**Human hepatocellular carcinoma versus intrahepatic cholangiocarcinoma tissue (1 to 267 of 1337)**

Hepatocellular carcinoma arises from hepatocytes, the main parenchymal cells of the liver, while intrahepatic cholangiocarcinoma arises from biliary epithelium and usually has an abundant fibrous stroma. Frozen tumour tissue of both types was analysed by label-free mass spectrometry; the cholangiocarcinomas here developed in non-cirrhotic livers.

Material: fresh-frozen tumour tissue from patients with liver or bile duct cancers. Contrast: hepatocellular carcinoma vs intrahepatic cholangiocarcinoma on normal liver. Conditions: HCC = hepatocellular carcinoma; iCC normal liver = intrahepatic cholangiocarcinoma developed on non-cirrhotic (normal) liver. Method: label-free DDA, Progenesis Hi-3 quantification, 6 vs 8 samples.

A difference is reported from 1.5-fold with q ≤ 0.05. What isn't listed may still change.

Of 4641 proteins tested, 707 were higher and 630 lower in “HCC” than in “iCC normal liver”.

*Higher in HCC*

| Gene name | Name | Fold change |
| --- | --- | --- |
| TCEA3 | Transcription elongation factor A protein 3 | 140-fold |
| SLC22A7 | Solute carrier family 22 member 7 | 110-fold |
| ABCC2 | ATP-binding cassette sub-family C member 2 | 110-fold |
| SLC19A3 | Thiamine transporter 2 | 71-fold |
| ADHFE1 | Hydroxyacid-oxoacid transhydrogenase, mitochondrial | 65-fold |
| UGT1A3 | UDP-glucuronosyltransferase 1A3 | 55-fold |
| UGT3A1 | UDP-glucuronosyltransferase 3A1 | 54-fold |
| UGT1A1 | UDP-glucuronosyltransferase 1A1 | 51-fold |
| AGXT2 | Alanine--glyoxylate aminotransferase 2, mitochondrial | 39-fold |
| F12 | Coagulation factor XII | 38-fold |
| SLC25A42 | Mitochondrial coenzyme A transporter SLC25A42 | 37-fold |
| CYP2J2 | Cytochrome P450 2J2 | 37-fold |
| CDHR5 | Cadherin-related family member 5 | 36-fold |
| CTH | Cystathionine gamma-lyase | 34-fold |
| DHRS9 | Dehydrogenase/reductase SDR family member 9 | 33-fold |
| CYP4F2 | Cytochrome P450 4F2 | 32-fold |
| ACHE | Acetylcholinesterase | 32-fold |
| LDHD | Probable D-lactate dehydrogenase, mitochondrial | 31-fold |
| HAO1 | 2-Hydroxyacid oxidase 1 | 30-fold |
| UGT1A4 | UDP-glucuronosyltransferase 1A4 | 29-fold |
| CBSL | Cystathionine beta-synthase-like protein | 29-fold |
| ACSM2A | Acyl-coenzyme A synthetase ACSM2A, mitochondrial | 29-fold |
| SLC38A3 | Sodium-coupled neutral amino acid transporter 3 | 29-fold |
| APOC4 | Apolipoprotein C-IV | 27-fold |
| AKR1C4 | Aldo-keto reductase family 1 member C4 | 27-fold |
| AGXT | Alanine--glyoxylate aminotransferase | 25-fold |
| PROC | Vitamin K-dependent protein C | 25-fold |
| TTPA | Alpha-tocopherol transfer protein | 25-fold |
| CES2 | Cocaine esterase | 24-fold |
| AASS | Alpha-aminoadipic semialdehyde synthase, mitochondrial | 24-fold |
| H1-1 | Histone H1.1 | 24-fold |
| PCK1 | Phosphoenolpyruvate carboxykinase, cytosolic [GTP] | 23-fold |
| AKR1D1 | Aldo-keto reductase family 1 member D1 | 23-fold |
| C11orf54 | Ester hydrolase C11orf54 | 23-fold |
| CES1 | Liver carboxylesterase 1 | 23-fold |
| ABCC6 | ATP-binding cassette sub-family C member 6 | 23-fold |
| HMGCS2 | Hydroxymethylglutaryl-CoA synthase, mitochondrial | 23-fold |
| ACBD4 | Acyl-CoA-binding domain-containing protein 4 | 22-fold |
| CYP4F11 | Cytochrome P450 4F11 | 22-fold |
| CPS1 | Carbamoyl-phosphate synthase [ammonia], mitochondrial | 22-fold |
| ABAT | 4-aminobutyrate aminotransferase, mitochondrial | 22-fold |
| RBP4 | Retinol-binding protein 4 | 22-fold |
| AADAC | Arylacetamide deacetylase | 22-fold |
| FGL1 | Fibrinogen-like protein 1 | 21-fold |
| PIPOX | Peroxisomal sarcosine oxidase | 21-fold |
| CYP2A6 | Cytochrome P450 2A6 | 21-fold |
| SULT2A1 | Sulfotransferase 2A1 | 21-fold |
| OTC | Ornithine transcarbamylase, mitochondrial | 21-fold |
| SLCO1B1 | Solute carrier organic anion transporter family member 1B1 | 21-fold |
| FASN | Fatty acid synthase | 20-fold |
| UGT2B17 | UDP-glucuronosyltransferase 2B17 | 20-fold |
| HACL1 | 2-hydroxyacyl-CoA lyase 1 | 19-fold |
| CYP8B1 | 7-alpha-hydroxycholest-4-en-3-one 12-alpha-hydroxylase | 19-fold |
| GCLC | Glutamate--cysteine ligase catalytic subunit | 17-fold |
| PXMP2 | Peroxisomal membrane protein 2 | 17-fold |
| CYP7A1 | Cytochrome P450 7A1 | 17-fold |
| CMBL | Carboxymethylenebutenolidase homolog | 16-fold |
| SLC27A5 | Long-chain fatty acid transport protein 5 | 16-fold |
| SFXN4 | Sideroflexin-4 | 16-fold |
| FMO3 | Flavin-containing monooxygenase 3 | 15-fold |
| AKR1C2 | Aldo-keto reductase family 1 member C2 | 15-fold |
| UGT2B4 | UDP-glucuronosyltransferase 2B4 | 15-fold |
| CYP2E1 | Cytochrome P450 2E1 | 15-fold |
| PLA2G12B | Group XIIB secretory phospholipase A2-like protein | 14-fold |
| EHHADH | Peroxisomal bifunctional enzyme | 14-fold |
| AQP9 | Aquaporin-9 | 13-fold |
| ASGR1 | Asialoglycoprotein receptor 1 | 13-fold |
| ACSL1 | Long-chain-fatty-acid--CoA ligase 1 | 13-fold |
| CYP2C8 | Cytochrome P450 2C8 | 13-fold |
| FABP1 | Fatty acid-binding protein, liver | 13-fold |
| ACOT2 | Acyl-coenzyme A thioesterase 2, mitochondrial | 12-fold |
| HSD17B6 | 17-beta-hydroxysteroid dehydrogenase type 6 | 12-fold |
| SLC22A9 | Organic anion transporter 7 | 12-fold |
| DHRS2 | Dehydrogenase/reductase SDR family member 2, mitochondrial | 12-fold |
| HMGCS1 | Hydroxymethylglutaryl-CoA synthase, cytoplasmic | 12-fold |
| GLYATL1 | Glycine N-acyltransferase-like protein 1 | 12-fold |
| ALDOB | Fructose-bisphosphate aldolase B | 12-fold |
| CYP27A1 | Sterol 26-hydroxylase, mitochondrial | 12-fold |
| ITGAM | Integrin alpha-M | 12-fold |
| SLC26A1 | Sulfate anion transporter 1 | 12-fold |
| NAT8 | N-acetyltransferase 8 | 12-fold |
| CHST13 | Carbohydrate sulfotransferase 13 | 12-fold |
| ACOX2 | Peroxisomal acyl-coenzyme A oxidase 2 | 12-fold |
| DCXR | L-xylulose reductase | 12-fold |
| IL32 | Interleukin-32 | 12-fold |
| EPHX1 | Epoxide hydrolase 1 | 12-fold |
| MRPS18A | Large ribosomal subunit protein mL66 | 11-fold |
| CYP4F3 | Cytochrome P450 4F3 | 11-fold |
| SLCO2B1 | Solute carrier organic anion transporter family member 2B1 | 11-fold |
| MTTP | Microsomal triglyceride transfer protein large subunit | 11-fold |
| ALDH1L1 | Cytosolic 10-formyltetrahydrofolate dehydrogenase | 11-fold |
| FDFT1 | Squalene synthase | 11-fold |
| UGT2B10 | UDP-glucuronosyltransferase 2B10 | 11-fold |
| SLC25A15 | Mitochondrial ornithine transporter 1 | 11-fold |
| HSD3B7 | 3 beta-hydroxysteroid dehydrogenase type 7 | 11-fold |
| ARG1 | Arginase-1 | 11-fold |
| CYP2C9 | Cytochrome P450 2C9 | 11-fold |
| PKLR | Pyruvate kinase PKLR | 11-fold |
| PXMP4 | Peroxisomal membrane protein 4 | 11-fold |
| KHK | Ketohexokinase | 11-fold |
| FMO5 | Flavin-containing monooxygenase 5 | 11-fold |
| DGAT2 | Diacylglycerol O-acyltransferase 2 | 11-fold |
| HPD | 4-hydroxyphenylpyruvate dioxygenase | 10-fold |
| NOS3 | Nitric oxide synthase 3 | 10-fold |
| UGT2B7 | UDP-glucuronosyltransferase 2B7 | 10-fold |
| HMGCR | 3-hydroxy-3-methylglutaryl-coenzyme A reductase | 10-fold |
| MAT1A | S-adenosylmethionine synthase isoform type-1 | 10-fold |
| SLC27A2 | Long-chain fatty acid transport protein 2 | 10-fold |
| GPD1 | Glycerol-3-phosphate dehydrogenase [NAD(+)], cytoplasmic | 10-fold |
| FAM114A1 | Protein NOXP20 | 10-fold |
| GALE | UDP-glucose 4-epimerase | 9.9-fold |
| PRODH2 | Hydroxyproline dehydrogenase | 9.9-fold |
| AKR1B10 | Aldo-keto reductase family 1 member B10 | 9.9-fold |
| ABCD4 | Lysosomal cobalamin transporter ABCD4 | 9.9-fold |
| IVD | Isovaleryl-CoA dehydrogenase, mitochondrial | 9.8-fold |
| DMGDH | Dimethylglycine dehydrogenase, mitochondrial | 9.8-fold |
| ACSM1 | Acyl-coenzyme A synthetase ACSM1, mitochondrial | 9.7-fold |
| ABCA8 | ABC-type organic anion transporter ABCA8 | 9.6-fold |
| SCD | Stearoyl-CoA desaturase | 9.6-fold |
| CYP2C18 | Cytochrome P450 2C18 | 9.4-fold |
| SUOX | Sulfite oxidase, mitochondrial | 9.4-fold |
| UGT2B15 | UDP-glucuronosyltransferase 2B15 | 9.3-fold |
| C2orf72 | Uncharacterized protein C2orf72 | 9.3-fold |
| TM7SF2 | Delta(14)-sterol reductase TM7SF2 | 9.2-fold |
| CYP2D6 | Cytochrome P450 2D6 | 9.2-fold |
| SLC6A1 | Sodium- and chloride-dependent GABA transporter 1 | 9.1-fold |
| GLUL | Glutamine synthetase | 9.1-fold |
| ACSM2B | Acyl-coenzyme A synthetase ACSM2B, mitochondrial | 9.1-fold |
| TFR2 | Transferrin receptor protein 2 | 9-fold |
| DHCR24 | Delta(24)-sterol reductase | 9-fold |
| SERPIND1 | Heparin cofactor 2 | 9-fold |
| EPN2 | Epsin-2 | 8.9-fold |
| APOC2 | Apolipoprotein C-II | 8.8-fold |
| PEX11G | Peroxisomal membrane protein 11C | 8.7-fold |

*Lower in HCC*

| Gene | Protein name | Fold change |
| --- | --- | --- |
| GULP1 | PTB domain-containing engulfment adapter protein 1 | 110-fold |
| SLC16A3 | Monocarboxylate transporter 4 | 86-fold |
| FXYD2 | Sodium/potassium-transporting ATPase subunit gamma | 70-fold |
| PWP2 | Periodic tryptophan protein 2 homolog | 61-fold |
| CDH6 | Cadherin-6 | 42-fold |
| KRT19 | Keratin, type I cytoskeletal 19 | 37-fold |
| AFAP1 | Actin filament-associated protein 1 | 35-fold |
| NR2F2 | COUP transcription factor 2 | 35-fold |
| CELSR1 | Cadherin EGF LAG seven-pass G-type receptor 1 | 32-fold |
| PDZK1IP1 | PDZK1-interacting protein 1 | 29-fold |
| FLT1 | Vascular endothelial growth factor receptor 1 | 25-fold |
| PRELP | Prolargin | 24-fold |
| CLEC11A | C-type lectin domain family 11 member A | 23-fold |
| PRTN3 | Myeloblastin | 23-fold |
| SH3PXD2B | SH3 and PX domain-containing protein 2B | 22-fold |
| CBX1 | Chromobox protein homolog 1 | 21-fold |
| CTHRC1 | Collagen triple helix repeat-containing protein 1 | 20-fold |
| ADGRG1 | Adhesion G-protein coupled receptor G1 | 20-fold |
| RASAL1 | RasGAP-activating-like protein 1 | 19-fold |
| AEBP1 | Adipocyte enhancer-binding protein 1 | 18-fold |
| VTCN1 | V-set domain-containing T-cell activation inhibitor 1 | 17-fold |
| SCD5 | Stearoyl-CoA desaturase 5 | 17-fold |
| ANKRD22 | Ankyrin repeat domain-containing protein 22 | 16-fold |
| ATP7A | Copper-transporting ATPase 1 | 16-fold |
| SPINT1 | Kunitz-type protease inhibitor 1 | 16-fold |
| HOMER3 | Homer protein homolog 3 | 16-fold |
| IRAG1 | Inositol 1,4,5-triphosphate receptor associated 1 | 16-fold |
| ATP8A1 | Phospholipid-transporting ATPase IA | 15-fold |
| SCRN1 | Secernin-1 | 15-fold |
| DCDC2 | Doublecortin domain-containing protein 2 | 15-fold |
| SLC25A24 | Mitochondrial adenyl nucleotide antiporter SLC25A24 | 14-fold |
| ARMCX2 | Armadillo repeat-containing X-linked protein 2 | 14-fold |
| HCLS1 | Hematopoietic lineage cell-specific protein | 14-fold |
| PHIP | PH-interacting protein | 13-fold |
| TP53BP1 | TP53-binding protein 1 | 13-fold |
| RNASE3 | Eosinophil cationic protein | 13-fold |
| PDLIM7 | PDZ and LIM domain protein 7 | 13-fold |
| CTSG | Cathepsin G | 12-fold |
| TMC4 | Voltage-gated chloride channel TMC4 | 12-fold |
| ITGB8 | Integrin beta-8 | 11-fold |
| S100A8 | Protein S100-A8 | 11-fold |
| FOSL2 | Fos-related antigen 2 | 11-fold |
| NOTCH3 | Neurogenic locus notch homolog protein 3 | 11-fold |
| GATAD2B | Transcriptional repressor p66-beta | 11-fold |
| IGFBP7 | Insulin-like growth factor-binding protein 7 | 11-fold |
| NEXN | Nexilin | 11-fold |
| ADNP | Activity-dependent neuroprotector homeobox protein | 11-fold |
| TSPAN15 | Tetraspanin-15 | 10-fold |
| ZDHHC13 | Palmitoyltransferase ZDHHC13 | 10-fold |
| ELOVL7 | Very long chain fatty acid elongase 7 | 10-fold |
| PTX3 | Pentraxin-related protein PTX3 | 10-fold |
| KCNAB2 | Voltage-gated potassium channel subunit beta-2 | 10-fold |
| CBX5 | Chromobox protein homolog 5 | 9.9-fold |
| IL4I1 | L-amino-acid oxidase | 9.9-fold |
| S100A14 | Protein S100-A14 | 9.6-fold |
| ZHX2 | Zinc fingers and homeoboxes protein 2 | 9.6-fold |
| PHLDB1 | Pleckstrin homology-like domain family B member 1 | 9.6-fold |
| ANXA4 | Annexin A4 | 9.5-fold |
| ARHGAP4 | Rho GTPase-activating protein 4 | 9.4-fold |
| FGD4 | FYVE, RhoGEF and PH domain-containing protein 4 | 9.2-fold |
| NCKAP1L | Nck-associated protein 1-like | 9.2-fold |
| MFGE8 | Lactadherin | 8.9-fold |
| SELENON | Selenoprotein N | 8.9-fold |
| LUM | Lumican | 8.7-fold |
| EPHA3 | Ephrin type-A receptor 3 | 8.6-fold |
| MNDA | Myeloid cell nuclear differentiation antigen | 8.5-fold |
| ANXA13 | Annexin A13 | 8.3-fold |
| PADI2 | Protein-arginine deiminase type-2 | 8.3-fold |
| INTS1 | Integrator complex subunit 1 | 8.3-fold |
| PCOLCE | Procollagen C-endopeptidase enhancer 1 | 8.3-fold |
| S100A9 | Protein S100-A9 | 8.3-fold |
| AP1S3 | AP-1 complex subunit sigma-3 | 8.1-fold |
| SPART | Spartin | 8.1-fold |
| VAV1 | Proto-oncogene vav | 8.1-fold |
| CLIP1 | CAP-Gly domain-containing linker protein 1 | 8-fold |
| NCK2 | Cytoplasmic protein NCK2 | 7.9-fold |
| TAX1BP3 | Tax1-binding protein 3 | 7.8-fold |
| ANTXR1 | Anthrax toxin receptor 1 | 7.8-fold |
| DDX50 | ATP-dependent RNA helicase DDX50 | 7.7-fold |
| AQP1 | Aquaporin-1 | 7.6-fold |
| SLC2A3 | Solute carrier family 2, facilitated glucose transporter member 3 | 7.5-fold |
| SLC1A5 | Neutral amino acid transporter B(0) | 7.5-fold |
| PELP1 | Proline-, glutamic acid- and leucine-rich protein 1 | 7.5-fold |
| PLXDC2 | Plexin domain-containing protein 2 | 7.4-fold |
| BPI | Bactericidal permeability-increasing protein | 7.4-fold |
| CEACAM8 | Cell adhesion molecule CEACAM8 | 7.3-fold |
| EPCAM | Epithelial cell adhesion molecule | 7.2-fold |
| FBLN2 | Fibulin-2 | 7.2-fold |
| CRP | C-reactive protein | 7.2-fold |
| PLPP2 | Phospholipid phosphatase 2 | 7.2-fold |
| SIGIRR | Single Ig IL-1-related receptor | 7.1-fold |
| PLD1 | Phospholipase D1 | 7.1-fold |
| RCL1 | RNA 3'-terminal phosphate cyclase-like protein | 7.1-fold |
| MTHFD1L | Monofunctional C1-tetrahydrofolate synthase, mitochondrial | 6.9-fold |
| MELTF | Melanotransferrin | 6.9-fold |
| LYZ | Lysozyme C | 6.9-fold |
| ALOX5AP | Arachidonate 5-lipoxygenase-activating protein | 6.9-fold |
| ITGAL | Integrin alpha-L | 6.9-fold |
| SGCE | Epsilon-sarcoglycan | 6.8-fold |
| MPO | Myeloperoxidase | 6.7-fold |
| PKM | Pyruvate kinase PKM | 6.7-fold |
| LPCAT4 | Lysophospholipid acyltransferase LPCAT4 | 6.7-fold |
| THBS1 | Thrombospondin-1 | 6.7-fold |
| WDR43 | WD repeat-containing protein 43 | 6.5-fold |
| ALOX5 | Polyunsaturated fatty acid 5-lipoxygenase | 6.5-fold |
| POSTN | Periostin | 6.5-fold |
| ISYNA1 | Inositol-3-phosphate synthase 1 | 6.5-fold |
| HTRA1 | Serine protease HTRA1 | 6.5-fold |
| CNN1 | Calponin-1 | 6.4-fold |
| MACROH2A1 | Core histone macro-H2A.1 | 6.4-fold |
| GALC | Galactocerebrosidase | 6.4-fold |
| TBL3 | Transducin beta-like protein 3 | 6.4-fold |
| EVI2B | Protein EVI2B | 6.4-fold |
| C12orf57 | Protein C10 | 6.3-fold |
| EFEMP2 | EGF-containing fibulin-like extracellular matrix protein 2 | 6.3-fold |
| RBPMS | RNA-binding protein with multiple splicing | 6.3-fold |
| KDELR3 | ER lumen protein-retaining receptor 3 | 6.3-fold |
| RAD50 | DNA repair protein RAD50 | 6.3-fold |
| LAS1L | Ribosomal biogenesis protein LAS1L | 6.3-fold |
| PRSS8 | Prostasin | 6.3-fold |
| MXRA8 | Matrix remodeling-associated protein 8 | 6.3-fold |
| TGFBI | Transforming growth factor-beta-induced protein ig-h3 | 6.2-fold |
| FCGR1A | High affinity immunoglobulin gamma Fc receptor I | 6.2-fold |
| DDB2 | DNA damage-binding protein 2 | 6.2-fold |
| RAB25 | Ras-related protein Rab-25 | 6.2-fold |
| UBLCP1 | Ubiquitin-like domain-containing CTD phosphatase 1 | 6.2-fold |
| SFXN3 | Sideroflexin-3 | 6.1-fold |
| PRKCD | Protein kinase C delta type | 6.1-fold |
| NCEH1 | Neutral cholesterol ester hydrolase 1 | 6.1-fold |
| NTN4 | Netrin-4 | 6.1-fold |
| TRPV2 | Transient receptor potential cation channel subfamily V member 2 | 6.1-fold |
| UHRF1 | E3 ubiquitin-protein ligase UHRF1 | 6.1-fold |
| HSPB6 | Heat shock protein beta-6 | 6-fold |

Hepatocellular carcinomas are richer in hepatocyte detoxification and transport proteins such as UGT1A1, UGT1A3, ABCC2, SLC22A7, AGXT and HAO1. The cholangiocarcinomas carry more of the biliary keratin KRT19, cadherin-6 and stromal proteins such as CTHRC1, AEBP1 and prolargin. Because whole tumour tissue was analysed, many differences reflect cell-type and stromal composition rather than changes within one cell type.